## RNASE6, Ribonuclease K6 in Macaca mulatta [F7G6N3]

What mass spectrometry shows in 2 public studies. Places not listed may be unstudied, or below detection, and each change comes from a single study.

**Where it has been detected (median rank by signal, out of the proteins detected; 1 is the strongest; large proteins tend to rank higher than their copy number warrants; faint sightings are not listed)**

- kidney — #500 of 5900 (1 study)
- spleen — #660 of 6400 (1 study)
- cerebrospinal fluid — #230 of 750 (1 study)
- thymus — #940 of 6800 (1 study)
- cecum — #1100 of 6500 (1 study)
- stomach — #1400 of 6600 (1 study)
- skin of back — #1400 of 5300 (1 study)
- ileocecum — #1900 of 5300 (1 study)
- adrenal gland — #2900 of 7100 (1 study)
- lung — #3800 of 6200 (1 study)